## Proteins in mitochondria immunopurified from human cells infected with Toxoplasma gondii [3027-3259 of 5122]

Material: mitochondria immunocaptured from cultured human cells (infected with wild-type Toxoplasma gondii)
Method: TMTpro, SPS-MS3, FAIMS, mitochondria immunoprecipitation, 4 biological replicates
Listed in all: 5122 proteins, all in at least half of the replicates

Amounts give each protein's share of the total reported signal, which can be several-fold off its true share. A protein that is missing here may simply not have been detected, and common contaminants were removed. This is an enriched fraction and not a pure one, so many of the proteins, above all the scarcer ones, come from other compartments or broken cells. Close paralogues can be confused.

TGGT1_255660, EF hand domain-containing protein from Toxoplasma gondii — 15 ppm
TGGT1_217350, Putative methyltransferase MTA70 from Toxoplasma gondii — 15 ppm
TGGT1_237180, Uncharacterized protein from Toxoplasma gondii — 15 ppm
FBF1, Fas-binding factor 1 — 15 ppm, known location: cytoplasm and cytoskeleton
AGPAT1, 1-acyl-sn-glycerol-3-phosphate acyltransferase alpha — 15 ppm, known location: endoplasmic reticulum
GET3, ATPase GET3 — 15 ppm, known location: cytoplasm and endoplasmic reticulum
TGGT1_259830, diacylglycerol kinase (ATP) from Toxoplasma gondii — 15 ppm
PSMB6, Proteasome subunit beta type-6 — 15 ppm, known location: cytoplasm and nucleus
RPS6KA4, Ribosomal protein S6 kinase alpha-4 — 15 ppm, known location: nucleus
NUP58, Nucleoporin p58/p45 — 15 ppm, known location: nucleus and nuclear pore complex
PSMC4, 26S proteasome regulatory subunit 6B — 15 ppm, known location: cytoplasm and nucleus
QKI, KH domain-containing RNA-binding protein QKI — 15 ppm, known location: nucleus and cytoplasm
NAA10, N-alpha-acetyltransferase 10 — 15 ppm, known location: cytoplasm and nucleus
PNO1, RNA-binding protein PNO1 — 15 ppm, known location: nucleus and nucleolus
SUOX, Sulfite oxidase, mitochondrial — 15 ppm, known location: mitochondrion
TGGT1_216370, Uncharacterized protein from Toxoplasma gondii — 15 ppm
RITA1, RBPJ-interacting and tubulin-associated protein 1 — 15 ppm, known location: cytoplasm and nucleus
TGGT1_219200, DEAD/DEAH box RNA helicase family protein from Toxoplasma gondii — 15 ppm
ACP6, Lysophosphatidic acid phosphatase type 6 — 15 ppm, known location: mitochondrion
NDUFB2, NADH dehydrogenase [ubiquinone] 1 beta subcomplex subunit 2, mitochondrial — 15 ppm, known location: mitochondrion
CTDSPL2, CTD small phosphatase-like protein 2 — 15 ppm
TGGT1_320490, N-acyl-phosphatidylethanolamine-hydrolyzing phospholipase D family protein from Toxoplasma gondii — 15 ppm
TGGT1_262070, KRR1 small subunit processome component from Toxoplasma gondii — 15 ppm
CETN2, Centrin-2 — 15 ppm, known location: cytoplasm and cytoskeleton
TGGT1_219140, EF-1 guanine nucleotide exchange domain-containing protein from Toxoplasma gondii — 15 ppm
TGGT1_247510, fructose-bisphosphatase from Toxoplasma gondii — 15 ppm
SVIL, Supervillin — 15 ppm, known location: cell membrane and cytoplasm
LAMC3, Laminin subunit gamma-3 — 15 ppm, known location: secreted and extracellular space
SRSF11, Serine/arginine-rich splicing factor 11 — 15 ppm, known location: nucleus
BLZF1, Golgin-45 — 15 ppm, known location: Golgi and nucleus
CENPC, Centromere protein C — 15 ppm, known location: nucleus and chromosome
RAB20, Ras-related protein Rab-20 — 15 ppm, known location: Golgi and cytoplasmic vesicle
CDCA7L, Cell division cycle-associated 7-like protein — 15 ppm, known location: cytoplasm and nucleus
MBP, Myelin basic protein — 15 ppm, known location: myelin membrane and nucleus
CTBP2, C-terminal-binding protein 2 — 15 ppm, known location: nucleus and synapse
CCDC174, Coiled-coil domain-containing protein 174 — 15 ppm, known location: nucleus
GPRIN1, G protein-regulated inducer of neurite outgrowth 1 — 15 ppm, known location: cell membrane and cell projection
GTF2F1, General transcription factor IIF subunit 1 — 15 ppm, known location: nucleus
ABCC1, Multidrug resistance-associated protein 1 — 15 ppm, known location: cell membrane and basolateral cell membrane
ALG5, Dolichyl-phosphate beta-glucosyltransferase — 15 ppm, known location: endoplasmic reticulum
PACSIN2, Protein kinase C and casein kinase substrate in neurons protein 2 — 15 ppm, known location: cytoplasm and cytoskeleton
NOC2L, Nucleolar complex protein 2 homolog — 15 ppm, known location: nucleus and nucleoplasm
RDH11, Retinol dehydrogenase 11 — 15 ppm, known location: endoplasmic reticulum
LAMB2, Laminin subunit beta-2 — 14 ppm, known location: secreted and extracellular space
SPAG5, Sperm-associated antigen 5 — 14 ppm, known location: cytoplasm and cytoskeleton
ZFC3H1, Zinc finger C3H1 domain-containing protein — 14 ppm, known location: nucleus
KDM2A, Lysine-specific demethylase 2A — 14 ppm, known location: nucleus and nucleoplasm
PLD3, 5'-3' exonuclease PLD3 — 14 ppm, known location: endoplasmic reticulum and lysosome
TGGT1_290670, Leucyl aminopeptidase LAP from Toxoplasma gondii — 14 ppm
SLC25A15, Mitochondrial ornithine transporter 1 — 14 ppm, known location: mitochondrion
TGGT1_309280, Zinc finger, C3HC4 type (RING finger) domain-containing protein from Toxoplasma gondii — 14 ppm
SCAMP1, Secretory carrier-associated membrane protein 1 — 14 ppm, known location: Golgi and recycling endosome membrane
SIRT7, NAD-dependent protein deacetylase sirtuin-7 — 14 ppm, known location: nucleus and nucleolus
DNAJB6/DNAJB8, DnaJ homolog subfamily B member 6 — 14 ppm, known location: cytoplasm and perinuclear region
MAFG, Transcription factor MafG — 14 ppm, known location: nucleus
TGGT1_286680, Transmembrane protein from Toxoplasma gondii — 14 ppm
TXLNG, Gamma-taxilin — 14 ppm, known location: nucleus and cytoplasm
TGGT1_209950, Putative thioredoxin from Toxoplasma gondii — 14 ppm
FN1, Fibronectin — 14 ppm, known location: secreted and extracellular space
ALCAM, CD166 antigen — 14 ppm, known location: cell membrane and cell projection
RBM15, RNA-binding protein 15 — 14 ppm, known location: nucleus and nucleoplasm
CNST, Consortin — 14 ppm, known location: cell membrane and Golgi
SNRNP48, U11/U12 small nuclear ribonucleoprotein 48 kDa protein — 14 ppm, known location: nucleus
FTL, Ferritin light chain — 14 ppm, known location: cytoplasmic vesicle and autophagosome
AMFR, E3 ubiquitin-protein ligase AMFR — 14 ppm, known location: endoplasmic reticulum
DELE1, DAP3-binding cell death enhancer 1 — 14 ppm, known location: mitochondrion and cytoplasm
CDC26, Anaphase-promoting complex subunit CDC26 — 14 ppm, known location: nucleus
USF2, Upstream stimulatory factor 2 — 14 ppm, known location: nucleus
FOXK2, Forkhead box protein K2 — 14 ppm, known location: nucleus and cytoplasm
TGGT1_211060, Uncharacterized protein from Toxoplasma gondii — 14 ppm
SEPTIN2, Septin-2 — 14 ppm, known location: cytoplasm and cytoskeleton
SIRPA, Tyrosine-protein phosphatase non-receptor type substrate 1 — 14 ppm, known location: membrane
TOP2B, DNA topoisomerase 2-beta — 14 ppm, known location: nucleus and nucleolus
MTFMT, Methionyl-tRNA formyltransferase, mitochondrial — 14 ppm, known location: mitochondrion
SIGMAR1, Sigma non-opioid intracellular receptor 1 — 14 ppm, known location: nucleus and cytoplasmic vesicle
MED11, Mediator of RNA polymerase II transcription subunit 11 — 14 ppm, known location: nucleus
NUP205, Nuclear pore complex protein Nup205 — 14 ppm, known location: nucleus and nuclear pore complex
TMA7/TMA7B, Translation machinery-associated protein 7 — 14 ppm
FSTL3, Follistatin-related protein 3 — 14 ppm, known location: secreted and nucleus
MTERF2, Transcription termination factor 2, mitochondrial — 14 ppm, known location: mitochondrion
PYGO2, Pygopus homolog 2 — 14 ppm, known location: nucleus
ICAM5, Intercellular adhesion molecule 5 — 14 ppm, known location: membrane
NUP54, Nucleoporin p54 — 14 ppm, known location: nucleus and nuclear pore complex
TGGT1_295050, histidine--tRNA ligase from Toxoplasma gondii — 14 ppm
BRD7, Bromodomain-containing protein 7 — 14 ppm, known location: nucleus and chromosome
CCHCR1, Coiled-coil alpha-helical rod protein 1 — 14 ppm, known location: cytoplasm and nucleus
MAGT1, Dolichyl-diphosphooligosaccharide--protein glycosyltransferase subunit MAGT1 — 14 ppm, known location: cell membrane and endoplasmic reticulum
TAP2, Antigen peptide transporter 2 — 14 ppm, known location: endoplasmic reticulum
TGGT1_227360, Ribosomal protein RPL3 from Toxoplasma gondii — 14 ppm
PURB, Transcriptional regulator protein Pur-beta — 14 ppm, known location: nucleus
AKAP7, A-kinase anchor protein 7 isoform gamma — 14 ppm, known location: nucleus and cytoplasm
TGGT1_263990, Uncharacterized protein from Toxoplasma gondii — 14 ppm
TGGT1_311090, Ubiquitin carboxyl-terminal hydrolase from Toxoplasma gondii — 14 ppm
TGGT1_293690, Profilin from Toxoplasma gondii — 14 ppm
TGGT1_221320, Acetyl-CoA carboxylase ACC1 from Toxoplasma gondii — 14 ppm
TEFM, Transcription elongation factor, mitochondrial — 14 ppm, known location: mitochondrion
NFIX, Nuclear factor 1 — 14 ppm
AKAP8, A-kinase anchor protein 8 — 14 ppm, known location: nucleus and nucleolus
NUDT12, NAD-capped RNA hydrolase NUDT12 — 14 ppm, known location: cytoplasm and peroxisome
TCF20, Transcription factor 20 — 14 ppm, known location: nucleus
NCAPH, Condensin complex subunit 2 — 14 ppm, known location: nucleus and cytoplasm
TGGT1_311240, Putative DnaJ family chaperone from Toxoplasma gondii — 14 ppm
MED20, Mediator of RNA polymerase II transcription subunit 20 — 14 ppm, known location: nucleus
ASXL2, Putative Polycomb group protein ASXL2 — 14 ppm, known location: nucleus
TGGT1_255190, Myosin C from Toxoplasma gondii — 14 ppm
SMARCD1, SWI/SNF-related matrix-associated actin-dependent regulator of chromatin subfamily D member 1 — 14 ppm, known location: nucleus
NHERF1, Na(+)/H(+) exchange regulatory cofactor NHE-RF1 — 14 ppm, known location: cytoplasm and apical cell membrane
CDC42BPB, Serine/threonine-protein kinase MRCK beta — 14 ppm, known location: cytoplasm and cell membrane
GIGYF2, GRB10-interacting GYF protein 2 — 14 ppm
METTL17, Ribosome assembly protein METTL17, mitochondrial — 14 ppm, known location: mitochondrion
RNASET2, Ribonuclease T2 — 14 ppm, known location: secreted and lysosome
TGGT1_312960, Nucleolar protein 16 from Toxoplasma gondii — 13 ppm
POLR1B, DNA-directed RNA polymerase I subunit RPA2 — 13 ppm, known location: nucleus and nucleolus
ERBB2, Receptor tyrosine-protein kinase erbB-2 — 13 ppm, known location: cell membrane and cell projection
ABHD16A, Phosphatidylserine lipase ABHD16A — 13 ppm, known location: membrane
AIP, AH receptor-interacting protein — 13 ppm, known location: cytoplasm
TGGT1_272550, Serine/threonine-protein phosphatase 4 regulatory subunit 3-like central domain-containing protein from Toxoplasma gondii — 13 ppm
CNN2, Calponin-2 — 13 ppm
SH3BP5, SH3 domain-binding protein 5 — 13 ppm, known location: cytoplasmic vesicle membrane and mitochondrion
ZBTB7B, Zinc finger and BTB domain-containing protein 7B — 13 ppm, known location: nucleus
RRP8, Ribosomal RNA-processing protein 8 — 13 ppm, known location: nucleus and nucleolus
YARS1, Tyrosine--tRNA ligase, cytoplasmic — 13 ppm, known location: cytoplasm and nucleus
SLBP, Histone RNA hairpin-binding protein — 13 ppm, known location: cytoplasm and nucleus
PDXP, Chronophin — 13 ppm, known location: cytoplasm and cytosol
TGGT1_266120, Glutathione peroxidase from Toxoplasma gondii — 13 ppm
SORBS2, Sorbin and SH3 domain-containing protein 2 — 13 ppm, known location: cytoplasm and perinuclear region
RPRD1B, Regulation of nuclear pre-mRNA domain-containing protein 1B — 13 ppm, known location: nucleus
SLC16A7, Monocarboxylate transporter 2 — 13 ppm, known location: cell membrane and basolateral cell membrane
ADAM17, Disintegrin and metalloproteinase domain-containing protein 17 — 13 ppm, known location: cell membrane
PRCC, Proline-rich protein PRCC — 13 ppm, known location: nucleus
ZNF644, Zinc finger protein 644 — 13 ppm, known location: nucleus
SUN2, SUN domain-containing protein 2 — 13 ppm, known location: nucleus and endosome membrane
TGGT1_277270, NTPase II from Toxoplasma gondii — 13 ppm
RBM19, Probable RNA-binding protein 19 — 13 ppm, known location: nucleus and nucleolus
LYPLAL1, Lysophospholipase-like protein 1 — 13 ppm, known location: cytoplasm and cytosol
HEATR3, HEAT repeat-containing protein 3 — 13 ppm
TXNDC11, Thioredoxin domain-containing protein 11 — 13 ppm, known location: endoplasmic reticulum
CEP68, Centrosomal protein of 68 kDa — 13 ppm, known location: cytoplasm and cytoskeleton
KIAA2013, Uncharacterized protein KIAA2013 — 13 ppm, known location: membrane
RBM25, RNA-binding protein 25 — 13 ppm, known location: nucleus and cytoplasm
RETREG3, Reticulophagy regulator 3 — 13 ppm, known location: endoplasmic reticulum
TGGT1_261650, Uncharacterized protein from Toxoplasma gondii — 13 ppm
STX16, Syntaxin-16 — 13 ppm, known location: Golgi and cytoplasm
APTX, Aprataxin — 13 ppm, known location: nucleus and nucleoplasm
TGGT1_278550, Elongation factor Tu GTP binding domain-containing protein from Toxoplasma gondii — 13 ppm
TLX3, T-cell leukemia homeobox protein 3 — 13 ppm, known location: nucleus
PPAN, Suppressor of SWI4 1 homolog — 13 ppm, known location: nucleus and nucleolus
ADRM1, Proteasomal ubiquitin receptor ADRM1 — 13 ppm, known location: cytoplasm and nucleus
SDHAF4, Succinate dehydrogenase assembly factor 4, mitochondrial — 13 ppm, known location: mitochondrion
WHR1, Winged helix repair factor 1 — 13 ppm, known location: nucleus and cytoplasm
TGGT1_228630, MIR domain-containing protein from Toxoplasma gondii — 13 ppm
RCL1, RNA 3'-terminal phosphate cyclase-like protein — 13 ppm, known location: nucleus and nucleolus
PNPO, Pyridoxine-5'-phosphate oxidase — 13 ppm
LSS, Lanosterol synthase — 13 ppm, known location: endoplasmic reticulum
KDM2B, Lysine-specific demethylase 2B — 13 ppm, known location: nucleus and nucleolus
CHCHD10, Coiled-coil-helix-coiled-coil-helix domain-containing protein 10, mitochondrial — 13 ppm, known location: mitochondrion
ATPSCKMT, ATP synthase subunit C lysine N-methyltransferase — 13 ppm, known location: mitochondrion
TXNDC9, Thioredoxin domain-containing protein 9 — 13 ppm, known location: cytoplasm and nucleus
LMTK2, Serine/threonine-protein kinase LMTK2 — 13 ppm, known location: membrane
MTRFR, Mitochondrial translation release factor in rescue — 13 ppm, known location: mitochondrion
TGGT1_313010, RNA helicase from Toxoplasma gondii — 13 ppm
BDH1, D-beta-hydroxybutyrate dehydrogenase, mitochondrial — 13 ppm, known location: mitochondrion
MTREX, Exosome RNA helicase MTR4 — 13 ppm, known location: nucleus and nucleoplasm
HMOX1, Heme oxygenase 1 — 13 ppm, known location: endoplasmic reticulum
TGGT1_203490, GNL3L/Grn1 GTPase from Toxoplasma gondii — 13 ppm
RAP2B, Ras-related protein Rap-2b — 13 ppm, known location: recycling endosome membrane
ZMYM4, Zinc finger MYM-type protein 4 — 13 ppm
POLR2F, DNA-directed RNA polymerases I, II, and III subunit RPABC2 — 13 ppm, known location: nucleus and nucleolus
RPP25L, Ribonuclease P protein subunit p25-like protein — 13 ppm, known location: nucleus
MYH10, Myosin-10 — 13 ppm, known location: cell projection and lamellipodium
TGGT1_294200, Glucose-6-phosphate 1-dehydrogenase from Toxoplasma gondii — 13 ppm
ZNF114, Zinc finger protein 114 — 13 ppm, known location: nucleus
TGGT1_236890, Transmembrane protein from Toxoplasma gondii — 13 ppm
PLCB3, 1-phosphatidylinositol 4,5-bisphosphate phosphodiesterase beta-3 — 13 ppm, known location: cytoplasm and membrane
TGGT1_206510, Toxolysin TLN4 from Toxoplasma gondii — 12 ppm
NR2F6, Nuclear receptor subfamily 2 group F member 6 — 12 ppm, known location: nucleus
ARF1/ARF3, ADP-ribosylation factor 1 — 12 ppm, known location: Golgi and synapse
NHSL3, NHS-like protein 3 — 12 ppm
PFDN2, Prefoldin subunit 2 — 12 ppm, known location: nucleus and cytoplasm
CHD6, Chromodomain-helicase-DNA-binding protein 6 — 12 ppm, known location: nucleus and nucleoplasm
ZNF276, Zinc finger protein 276 — 12 ppm, known location: nucleus and chromosome
TGGT1_206450, Putative autophagy-related cysteine peptidase atg4 from Toxoplasma gondii — 12 ppm
IQCD, Dynein regulatory complex protein 10 — 12 ppm, known location: cytoplasm and cytoskeleton
CNTNAP1, Contactin-associated protein 1 — 12 ppm, known location: membrane and cell junction
UBXN8, UBX domain-containing protein 8 — 12 ppm, known location: endoplasmic reticulum
MFAP3, Microfibril-associated glycoprotein 3 — 12 ppm, known location: cell membrane
LPCAT1, Lysophosphatidylcholine acyltransferase 1 — 12 ppm, known location: endoplasmic reticulum and Golgi
RACK1, Small ribosomal subunit protein RACK1 — 12 ppm, known location: cell membrane and cytoplasm
ENDOD1, Endonuclease domain-containing 1 protein — 12 ppm, known location: secreted
SSR3, Translocon-associated protein subunit gamma — 12 ppm, known location: endoplasmic reticulum
BCL2L11, Bcl-2-like protein 11 — 12 ppm, known location: endomembrane system and mitochondrion
CDK2, Cyclin-dependent kinase 2 — 12 ppm, known location: cytoplasm and cytoskeleton
DYNLRB1/DYNLRB2, Dynein light chain roadblock-type 1 — 12 ppm, known location: cytoplasm and cytoskeleton
ODR4, Protein odr-4 homolog — 12 ppm, known location: membrane
TRIOBP, TRIO and F-actin-binding protein — 12 ppm, known location: nucleus and cytoplasm
SLC38A10, Solute carrier family 38 member 10 — 12 ppm, known location: membrane
SUSD5, Sushi domain-containing protein 5 — 12 ppm, known location: membrane
ASS1, Argininosuccinate synthase — 12 ppm, known location: cytoplasm and cytosol
SNX6, Sorting nexin-6 — 12 ppm, known location: early endosome and early endosome membrane
SGPP1, Sphingosine-1-phosphate phosphatase 1 — 12 ppm, known location: endoplasmic reticulum and cell membrane
BID, BH3-interacting domain death agonist — 12 ppm, known location: cytoplasm and mitochondrion
YTHDF1, YTH domain-containing family protein 1 — 12 ppm, known location: cytoplasm and p-body
RIOX1, Ribosomal oxygenase 1 — 12 ppm, known location: nucleus and nucleolus
PPIC, Peptidyl-prolyl cis-trans isomerase C — 12 ppm, known location: cytoplasm
USP7, Ubiquitin carboxyl-terminal hydrolase 7 — 12 ppm, known location: nucleus and cytoplasm
BTF3, Transcription factor BTF3 — 12 ppm, known location: cytoplasm and nucleus
SETD5, Histone-lysine N-methyltransferase SETD5 — 12 ppm, known location: nucleus and chromosome
ARPC4, Actin-related protein 2/3 complex subunit 4 — 12 ppm, known location: cytoplasm and cytoskeleton
ITGA6, Integrin alpha-6 — 12 ppm, known location: cell membrane
CFAP97, Cilia- and flagella-associated protein 97 — 12 ppm
OSBPL9, Oxysterol-binding protein-related protein 9 — 12 ppm, known location: late endosome membrane and Golgi
MIDEAS, Mitotic deacetylase-associated SANT domain protein — 12 ppm, known location: nucleus
GDE1, Glycerophosphodiester phosphodiesterase 1 — 12 ppm, known location: cell membrane and cytoplasmic vesicle membrane
DCTN3, Dynactin subunit 3 — 12 ppm, known location: cytoplasm and cytoskeleton
LAMA5, Laminin subunit alpha-5 — 12 ppm, known location: secreted and extracellular space
TGGT1_261620, Uncharacterized protein from Toxoplasma gondii — 12 ppm
PPP1R10, Serine/threonine-protein phosphatase 1 regulatory subunit 10 — 12 ppm, known location: nucleus and chromosome
KLC1, Kinesin light chain 1 — 12 ppm, known location: cell projection and growth cone
TGGT1_268890, Citrate synthase from Toxoplasma gondii — 12 ppm
NUP107, Nuclear pore complex protein Nup107 — 12 ppm, known location: nucleus and nuclear pore complex
CD151, CD151 antigen — 12 ppm, known location: cell membrane
POLD3, DNA polymerase delta subunit 3 — 12 ppm, known location: cytoplasm and nucleus
ZFP41, Zinc finger protein 41 homolog — 12 ppm, known location: nucleus
CT83, Kita-kyushu lung cancer antigen 1 — 12 ppm, known location: cell membrane
TADA3, Transcriptional adapter 3 — 12 ppm, known location: nucleus
POLR1H, DNA-directed RNA polymerase I subunit RPA12 — 12 ppm, known location: nucleus and nucleolus
GDI2, Rab GDP dissociation inhibitor beta — 12 ppm, known location: cytoplasm and membrane
SENP6, Sentrin-specific protease 6 — 12 ppm, known location: nucleus
LGALS3, Galectin-3 — 12 ppm, known location: cytoplasm and nucleus
POLR2H, DNA-directed RNA polymerases I, II, and III subunit RPABC3 — 12 ppm, known location: nucleus and nucleolus
MED1, Mediator of RNA polymerase II transcription subunit 1 — 12 ppm, known location: nucleus
TP53BP1, TP53-binding protein 1 — 12 ppm, known location: nucleus and chromosome
SCLT1, Sodium channel and clathrin linker 1 — 12 ppm, known location: cytoplasm and cytoskeleton